atoC (Regulatory protein AtoC), Escherichia coli

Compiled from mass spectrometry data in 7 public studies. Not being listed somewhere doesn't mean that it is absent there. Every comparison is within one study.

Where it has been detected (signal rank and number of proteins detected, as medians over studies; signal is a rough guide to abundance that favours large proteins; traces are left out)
* cultured cells  no. 1200 of 2400 (7 studies, 710 to 1500)

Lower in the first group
* nitroxoline-resistant mutant M1 vs wild type, in Escherichia coli ATCC 25922 grown to early stationary phase in Mueller-Hinton broth: 2.2x (n=4)
* nitroxoline-resistant mutant M10 vs wild type, in Escherichia coli ATCC 25922 grown to early stationary phase in Mueller-Hinton broth: 1.9x (n=4)
* corramycin (0.125x MIC) vs DMSO, in Escherichia coli ATCC 25922 cells grown in LB to early stationary phase: 2.4x (n=4)